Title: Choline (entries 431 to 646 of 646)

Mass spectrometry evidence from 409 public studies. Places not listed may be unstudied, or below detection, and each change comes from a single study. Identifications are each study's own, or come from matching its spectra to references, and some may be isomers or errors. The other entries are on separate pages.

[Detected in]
  brain (Rattus norvegicus): 1 study
  amniotic fluid (Rattus norvegicus): 1 study
  cortex (Rattus norvegicus): 1 study
  hypothalamus (Rattus norvegicus): 1 study
  gastrocnemius muscle (Rattus norvegicus): 1 study
  skeletal muscle (vastus lateralis) (Rattus norvegicus): 1 study
  heart (Rattus norvegicus): 1 study
  kidney (Rattus norvegicus): 1 study
  adrenal gland (Rattus norvegicus): 1 study
  colon (Rattus norvegicus): 1 study
  spleen (Rattus norvegicus): 1 study
  ovary (Rattus norvegicus): 1 study
  lung (Rattus norvegicus): 1 study
  small intestine (Rattus norvegicus): 1 study
  brown adipose tissue (Rattus norvegicus): 1 study
  white adipose tissue (Rattus norvegicus): 1 study
  vena cava (Rattus norvegicus): 1 study
  cerebrospinal fluid (Rattus norvegicus): 1 study
  cerebral cortex (Rattus norvegicus): 1 study
  plant tissue (Robinia pseudoacacia): 1 study
  plant tissue (Rosa multiflora): 1 study
  plant tissue (Rostellularia procumbens): 1 study
  mixed tissues (Sagittaria trifolia): 1 study
  plant tissue (Salix chienii): 1 study
  cultured cells (Salmonella enterica): 1 study
  plant tissue (Schisandra chinensis): 1 study
  plant tissue (Scutellaria barbata): 1 study
  plant tissue (Sedum alfredii): 1 study
  edible part (Solanum lycopersicum): 1 study
  plant tissue (Solanum nigrum): 1 study
  edible part (Solanum tuberosum): 1 study
  several tissues (Solidago canadensis): 1 study
  edible part (Spinacia oleracea): 1 study
  plant tissue (Stachyurus yunnanensis): 1 study
  mixed tissues (Syzygium hancei): 1 study
  plant tissue (Tamarindus indica): 1 study
  blood plasma (Tamiasciurus hudsonicus): 1 study
  whole plant (Taraxacum mongolicum): 1 study
  mixed tissues (Toxicodendron succedaneum): 1 study
  bradyzoite tissue cysts (Toxoplasma gondii): 1 study
  tachyzoites (Toxoplasma gondii): 1 study
  plant tissue (Triadica sebifera): 1 study
  several tissues (Triticum aestivum): 1 study
  flag leaf (Triticum aestivum): 1 study
  cultured cells (Trypanosoma brucei brucei): 1 study
  plant tissue (Vachellia farnesiana): 1 study
  cultured cells (Veillonella parvula): 1 study
  plant tissue (Vernicia fordii): 1 study
  cultured cells (Vibrio cholerae): 1 study
  plant tissue (Wisteria sinensis): 1 study
  tadpole (Xenopus tropicalis): 1 study
  tail (Xenopus tropicalis): 1 study
  whole tadpole (Xenopus tropicalis): 1 study
  several tissues (Zea mays): 1 study
  edible part (Zea mays): 1 study
  gut (microbial community with Mus musculus): 1 study
  small intestine contents (microbial community with Mus musculus): 1 study
  cecal contents (microbial community with Mus musculus): 1 study
  stromatolite mat (microbial community): 1 study
  dental plaque (microbial community with Homo sapiens): 1 study
  open ocean surface seawater (microbial community): 1 study
  small intestine lumen (microbial community with Homo sapiens): 1 study
  stool (microbial community with Homo sapiens): 1 study
  lake water (microbial community): 1 study
  open ocean seawater (microbial community): 1 study
  seawater (microbial community): 1 study
  oceanic water column (microbial community): 1 study

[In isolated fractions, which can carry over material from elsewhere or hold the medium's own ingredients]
  culture medium (Mus musculus): 2 studies
  cultured cells, culture medium (Eggerthella lenta): 1 study
  cultured cells, ethyl acetate extract of culture broth (Escherichia coli): 1 study
  BeWo cells, culture medium (Homo sapiens): 1 study
  breast milk, fat fraction (Homo sapiens): 1 study
  breast milk, skim fraction (Homo sapiens): 1 study
  Caco-2 cells, culture medium (Homo sapiens): 1 study
  cardiac fibroblasts, culture medium (Homo sapiens): 1 study
  BT-474 cells, culture medium (Homo sapiens): 1 study
  culture medium (Homo sapiens): 1 study
  erythrocyte culture medium, culture medium (Homo sapiens): 1 study
  erythrocyte culture medium, culture medium (Homo sapiens with Babesia divergens): 1 study
  lymphoblastoid cell lines, culture medium (Homo sapiens): 1 study
  neural progenitor cells, culture medium (Homo sapiens): 1 study
  heart interstitial fluid, interstitial fluid (Mus musculus): 1 study
  kidney interstitial fluid, interstitial fluid (Mus musculus): 1 study
  liver interstitial fluid, interstitial fluid (Mus musculus): 1 study
  lung interstitial fluid, interstitial fluid (Mus musculus): 1 study
  mesenchymal stem cells, cytosol (Mus musculus): 1 study
  mesenchymal stem cells, mitochondria (Mus musculus): 1 study
  HEC-1-A cells, culture medium (Streptococcus pyogenes with Homo sapiens): 1 study
  cultured cells, culture medium (Veillonella parvula): 1 study
  surface seawater, particulate matter (microbial community): 1 study
  reactor water, culture medium (microbial community): 1 study

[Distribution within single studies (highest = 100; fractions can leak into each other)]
  Canis lupus familiaris: duodenum 100, ileum 89, rectum 33, colon 18
  Mus musculus: kidney 100, lung 44, heart 23, liver 16
  Mus musculus: kidney interstitial fluid interstitial fluid 100, lung interstitial fluid interstitial fluid 59, heart interstitial fluid interstitial fluid 39, liver interstitial fluid interstitial fluid 35
  Homo sapiens: HK-2 cells 100, 786-M2A cells 93, 786-M1A cells 69, 786-O cells 38

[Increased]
  mouse 3T3-L1 cells | dimethyl-α-KG vs none, Idh3b siRNA, day 7 of differentiation | 1.8-fold (n=3)
  blood plasma from people | Wilson disease vs healthy | 3.8-fold (n=15)
  plasma of mice bearing WM3000 human melanoma xenografts | LCT-MCT ketogenic diet vs control diet | 2-fold (n=12)
  plasma of male Yorkshire swine | DCBI injury and hemorrhagic shock vs sham, 0 min after end of shock | 2.2-fold (n=5)
  plasma of male and female mice | high-fat diet vs control diet, in wild-type mice | 2-fold (n=10)
  plasma of male and female mice | high-fat diet vs control diet, in Dp16 mice | 1.5-fold (n=10)
  human BT-474 breast cancer cells | 10 mM dimethylmalonate vs untreated | 3.3-fold (n=3)
  human BT-474 breast cancer cells | 20 mM dimethylmalonate vs untreated | 6.4-fold (n=3)
  culture medium of human BT-474 breast cancer cells | 500 nM GSK2194069 vs vehicle control | 1.5-fold (n=3)
  human BT-474 breast cancer cells (intracellular metabolites) | 5 uM Fasnall vs untreated | 2.5-fold (n=3)
  human BT-474 breast cancer cells (intracellular metabolites) | 40 uM Fasnall vs untreated | 5.8-fold (n=3)
  C2C12 myoblasts expressing FOXO1-estrogen receptor fusion protein | tamoxifen (24 h, FOXO1-ER activation) vs vehicle | 1.7-fold (n=3)
  human CD8+ T cells cultured and transduced with lentivirus | PRODH2 overexpression vs empty vector control | 2.3-fold (n=5)
  cecal contents of adult C57BL/6 mice | streptomycin treatment vs untreated | 5.8-fold (n=4)
  cecal contents of 129S1/SvImJ mice | vancomycin vs placebo, both on high-fat diet | 4.9-fold (n=4)
  cecal contents of C57BL/6J mice | vancomycin vs placebo, both on high-fat diet | 5.2-fold (n=4)
  cecal contents of C57BL/6 mice | DSS colitis (1.5% DSS for 5 days) vs control | 37-fold (n=5)
  cecal contents of adult male Swiss Webster mice | five-member bacterial community vs germ-free | 2-fold (n=9)
  cecal contents of adult male Swiss Webster mice | Anaerostipes sp. mono-colonization vs germ-free | 1.6-fold (n=8)
  cecal contents of adult male Swiss Webster mice | Bacteroides thetaiotaomicron mono-colonization vs germ-free | 1.5-fold (n=4)
  luminal contents of the cecum of C57BL/6 mice | amoxicillin vs vehicle | 2.3-fold (n=6)
  cecal contents of BALB/c mice colonized with a 14-member synthetic human gut microbiota vs cecal contents of germ-free BALB/c mice | 14SM colonization vs germ-free, both on fiber-free diet | 2.2-fold (n=4)
  Saccharomyces cerevisiae cells grown in synthetic complete medium | GSH1 deletion vs wild type | 3.2-fold (n=5)
  culture medium conditioned by mouse non-small-cell lung cancer tumor-derived cell lines | PolG D256A mutant vs wild-type PolG tumor-derived cell lines | 11-fold (n=4)
  mouse embryonic fibroblasts | Pten knockout vs wild type | 1.8-fold (n=3)
  feces of germ-free C57BL/6 mice | Escherichia coli colonization vs germ-free | 3.5-fold (n=3)
  feces of adult male Swiss Webster mice | Bacteroides thetaiotaomicron mono-colonization vs germ-free | 1.9-fold (n=4)
  feces of adult male Swiss Webster mice | Anaerostipes sp. mono-colonization vs germ-free | 1.7-fold (n=8)
  feces of adult male Swiss Webster mice | Citrobacter portucalensis mono-colonization vs germ-free | 1.9-fold (n=8)
  mouse Fh1-/- kidney-derived cell clones CL1 and CL19 vs mouse Fh1fl/fl kidney-derived cells | Fh1 knockout vs Fh1fl/fl, both with non-targeting siRNA | 5.1-fold (n=5)
  cultured human fibroblasts from patients | 5 days low serum vs standard culture, patient fibroblasts | 1.7-fold (n=7)
  gastrocnemius muscle of 4-month-old male C57BL/6J mice | 48 h fasting vs control | 3-fold (n=4)
  gastrocnemius muscle of 4-month-old male C57BL/6J mice | Lewis lung carcinoma tumor-bearing vs control | 3.4-fold (n=4)
  gastrocnemius muscle of aged (78-week-old) male mice | KPC tumor-bearing vs saline control, aged mice | 3.3-fold (n=5)
  gastrocnemius muscle of young (8-week-old) male mice | KPC tumor-bearing vs saline control, young mice | 1.9-fold (n=5)
  intestinal epithelial cells from the proximal small intestine of adult Dars2 fl/fl mice | Dars2 knockout vs control, both Dars2 fl/fl mice given tamoxifen | 1.7-fold (n=8)
  human K562 cells | GF109203X (5 µM, 6 days) vs vehicle, both in 2000 nM folic acid | 1.9-fold (n=4)
  human K562 cells | GF109203X (5 µM, 6 days) vs vehicle, both in 100 nM folic acid | 6.5-fold (n=4)
  Fh1 floxed mouse kidney epithelial cells expressing Cas9 | Fh1 knockout vs Fh1 floxed, both with Cas9 only | 2-fold (n=3)
  Fh1 floxed mouse kidney epithelial cells expressing Cas9 | Fh1 knockout vs Fh1 floxed, both with Cas9 only | 3.5-fold (n=3)
  mouse erythroleukemia (MEL) cells in culture | 100 nM folic acid for 1 day vs 2,000 nM folic acid | 1.9-fold (n=4)
  mouse erythroleukemia (MEL) cells in culture | 100 nM folic acid for 2 days vs 2,000 nM folic acid | 4-fold (n=4)
  mouse erythroleukemia (MEL) cells in culture | 100 nM folic acid for 4 days vs 2,000 nM folic acid | 2.5-fold (n=4)
  mouse erythroleukemia (MEL) cells in culture | 100 nM folic acid for 6 days vs 2,000 nM folic acid | 4.7-fold (n=3)
  mouse erythroleukemia (MEL) cells in culture | 100 nM folic acid for 8 days vs 2,000 nM folic acid | 5.4-fold (n=3)
  mouse erythroleukemia (MEL) cells | GF109203X vs vehicle, both at 2000 nM folic acid | 3.6-fold (n=4)
  mouse erythroleukemia (MEL) cells | GF109203X vs vehicle, both at 100 nM folic acid | 4.6-fold (n=4)
  cytosolic fraction of mouse bone marrow mesenchymal stem cells, cultured | hypoxia vs normoxia | 3.4-fold (n=4)
  mitochondrial fraction of mouse bone marrow mesenchymal stem cells, cultured | hypoxia vs normoxia | 3-fold (n=4)
  16D human prostate cancer xenograft tumors in NSG mice | enzalutamide vs vehicle | 2.5-fold (n=3)
  human U2OS osteosarcoma cells with AP20187-dimerizable PERK | AP20187 8 h vs vehicle, wild-type ATF4 | 1.7-fold (n=3)
  human U2OS osteosarcoma cells with AP20187-dimerizable PERK | AP20187 24 h vs vehicle, wild-type ATF4 | 1.9-fold (n=3)
  human U2OS osteosarcoma cells with AP20187-dimerizable PERK | AP20187 24 h vs vehicle, ATF4 knockout | 2.3-fold (n=3)

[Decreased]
  mouse 3T3-L1 cells | MDI differentiation day 4 vs undifferentiated | 7.1-fold (n=3)
  mouse 3T3-L1 cells | MDI differentiation day 8 vs undifferentiated | 3.1-fold (n=3)
  mouse 3T3-L1 cells | Idh3b siRNA vs control siRNA, day 7 of differentiation | 1.5-fold (n=3)
  human 786-O clear cell renal carcinoma cells cultured in Plasmax with 2.5% FBS vs human HK2 renal proximal tubule epithelial cells cultured in Plasmax with 2.5% FBS | 786-O ccRCC cells vs HK2 renal epithelial cells | 1.8-fold (n=12)
  primary astrocytes cultured from cortex and hippocampus of postnatal wild-type mice | IL-1α plus S3QEL1.2 vs IL-1α alone | 1.8-fold (n=4)
  biofilms of Escherichia coli grown for 72 h in CFA medium | 0.50% MgSO4 vs 0.01% MgSO4 | 1.7-fold (n=5)
  plasma of fasted young adult female mice of the Snell line | Snell dwarf vs normal | 2.1-fold (n=8)
  plasma of fasted young adult male mice of the Snell line | Snell dwarf vs normal | 1.9-fold (n=6)
  serum of adult mice | chronic 5% CCl4 vs olive oil control | 1.6-fold (n=6)
  serum of patients tested for SARS-CoV-2 | moderate COVID-19 vs SARS-CoV-2 negative | 1.5-fold (n=15)
  serum of patients tested for SARS-CoV-2 | severe COVID-19 vs SARS-CoV-2 negative | 1.6-fold (n=15)
  cecal contents of adult male Swiss Webster mice | six-member bacterial community vs germ-free | 3.4-fold (n=9)
  cecal contents of adult male Swiss Webster mice | conventional microbiota vs germ-free | 1.8-fold (n=3)
  cecal contents of adult male Swiss Webster mice | Clostridium sporogenes mono-colonization vs germ-free | 3-fold (n=4)
  cecal contents of mice | 4 °C vs 22 °C ambient temperature for 7 days | 1.5-fold (n=10)
  caecal contents of adult male colonized germ-free C57BL/6J mice | restraint stress (collected 45 min later) vs naive | 1.9-fold (n=7)
  cecal contents of germ-free BALB/c mice | fiber-rich vs fiber-free diet, both germ-free | 2.8-fold (n=4)
  cecal contents of BALB/c mice colonized with a 14-member synthetic human gut microbiota | fiber-rich vs fiber-free diet, both colonized with 14SM | 3.9-fold (n=4)
  axenic cultures of the sea-ice diatom Nitzschia lecointei | 4 °C vs -1 °C, both at salinity 32 | 2.4-fold (n=3)
  axenic cultures of the sea-ice diatom Nitzschia lecointei | 4 °C vs -1 °C, both at salinity 41 | 1.7-fold (n=3)
  SAM1 SAM2 double-knockout Saccharomyces cerevisiae cells (CEN.PK) | 2 h after SAM withdrawal vs 0 h | 6.2-fold (n=3)
  SAM1 SAM2 double-knockout Saccharomyces cerevisiae cells (CEN.PK) | 4 h after SAM withdrawal vs 0 h | 3.7-fold (n=3)
  SAM1 SAM2 double-knockout Saccharomyces cerevisiae cells (CEN.PK) | 6 h after SAM withdrawal vs 0 h | 5.9-fold (n=3)
  SAM1 SAM2 double-knockout Saccharomyces cerevisiae cells (CEN.PK) | 15 h after SAM withdrawal vs 0 h | 2.4-fold (n=3)
  anaerobic liquid cultures of Eggerthella lenta (cells and medium) | 48 h vs 6 h of growth in Mega-R medium | 1.5-fold (n=3)
  feces of germ-free C57BL/6 mice | Clostridia consortium colonization vs germ-free | 2.8-fold (n=4)
  feces of adult male Swiss Webster mice | six-member bacterial community vs germ-free | 3.8-fold (n=3)
  feces of adult male Swiss Webster mice | conventional microbiota vs germ-free | 3.5-fold (n=3)
  feces of adult male Swiss Webster mice | Clostridium sporogenes mono-colonization vs germ-free | 7.3-fold (n=4)
  feces of mice | acute 5% CCl4 (single dose) vs olive oil control | 1.5-fold (n=6)
  feces of infants and young children | age 24 months vs birth | 3.3-fold (n=40)
  feces of adult male C57BL/6 mice | specific pathogen free microbiota vs germ-free | 4.2-fold (n=6)
  flag leaves of stay-green bread wheat genotype | high temperature vs control temperature, 7 days | 2.2-fold (n=6)
  iPSC-derived forebrain excitatory neurons differentiated in culture for 4 weeks | Fragile X syndrome vs CRISPR-corrected isogenic control | 1.7-fold (n=5)
  human K562 cells cultured in RPMI | 100 nM folic acid vs 2,000 nM folic acid (6 days) | 2.5-fold (n=4)
  human K562 cells | SHIN1 (1.25 uM, 48 h) vs vehicle, both in 2000 nM folic acid | 49-fold (n=3)
  human K562 cells | 100 nM vs 2000 nM folic acid for 6 days, both with vehicle | 8.1-fold (n=4)
  liver of adult mice | 11 Gy irradiation vs no irradiation, both after saline infusion | 1.7-fold (n=4)
  liver of adult mice | iron dextran infusion vs saline infusion, without irradiation | 1.5-fold (n=4)
  liver of mice | chronic 1% CCl4 vs olive oil control | 1.6-fold (n=6)
  liver of 6-week-old C57BL/6N mice | Pnpla7 knockout vs wild type | 1.7-fold (n=5)
  liver of adult male and female C57BL/6J mice | high-fat diet with 1.5% BHA vs high-fat diet alone | 2.1-fold (n=14)
  microdissected lung airways of adult female BALB/c mice | house dust mite sensitization vs saline, filtered air | 1.7-fold (n=8)
  mouse erythroleukemia (MEL) cells | SHIN1 (1.25 uM) vs vehicle, both in 2000 nM folic acid | 1.5-fold (n=3)
  WM3000 human melanoma xenograft tumors in mice | LCT-MCT ketogenic diet vs control diet | 1.5-fold (n=12)
  human MiaPaCa-2 pancreatic cancer cells | adaptation to 25 uM cystine for 4 weeks vs control | 1.9-fold (n=3)
  donated human platelet concentrates in plasma | 4 °C with agitation vs 22 °C with agitation, day 7 of storage | 2-fold (n=8)
  donated human platelet concentrates in plasma | 4 °C with agitation vs 22 °C with agitation, day 14 of storage | 2.8-fold (n=8)
  donated human platelet concentrates in plasma | 4 °C without agitation vs 22 °C with agitation, day 7 of storage | 1.9-fold (n=8)
  donated human platelet concentrates in plasma | 4 °C without agitation vs 22 °C with agitation, day 14 of storage | 2.9-fold (n=8)
  filtered water from membrane biofilm reactors degrading CTAB, composite and polypropylene membranes pooled | no added ammonium vs 3 g/L ammonium, both with 160 mg/L CTAB at high oxygen pressure | 3.2-fold (n=6)
  red blood cells of adult male C57BL/6 mice | 20 days vs 8 days after biotin labelling, wild-type biotin-labelled cells | 1.8-fold (n=4)
  red blood cells of adult male C57BL/6 mice | 20 days vs 8 days after biotin labelling, Prdx2 knockout biotin-labelled cells | 2.4-fold (n=4)
  CD11b-positive macrophages isolated from spleen of female mice | Berkeley sickle cell disease vs wild type | 1.5-fold (n=10)
  urine of adult male Swiss Webster mice | six-member bacterial community vs germ-free | 2.9-fold (n=3)
  urine of adult male Swiss Webster mice | Clostridium sporogenes mono-colonization vs germ-free | 1.6-fold (n=3)

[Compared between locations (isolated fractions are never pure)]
  gastrointestinal tract samples of dogs | colon vs ileum | 4.3-fold lower (n=6)
  Mus musculus | kidney vs liver | 6.5-fold lower (n=3)
  Mus musculus | kidney vs liver | 7.3-fold higher (n=3)
  Mus musculus | kidney vs heart | 2.9-fold higher (n=8)
  Mus musculus interstitial fluid | kidney vs heart interstitial fluid | 2-fold higher (n=8)
  Mus musculus | liver vs kidney | 4.1-fold lower (n=3)
  Mus musculus | liver vs heart | 1.7-fold lower (n=8)
  Mus musculus | lung vs heart | 1.9-fold higher (n=7)
  Mus musculus interstitial fluid | lung vs heart interstitial fluid | 1.9-fold higher (n=8)
  Mus musculus | portal vein vs cardiac plasma, C57BL/6J mice | 1.6-fold higher (n=6)
  Mus musculus | portal vein vs cardiac plasma, 129S1 mice | 1.5-fold higher (n=6)
  Mus musculus | tumor interstitial fluid vs plasma | 4.9-fold higher (n=14)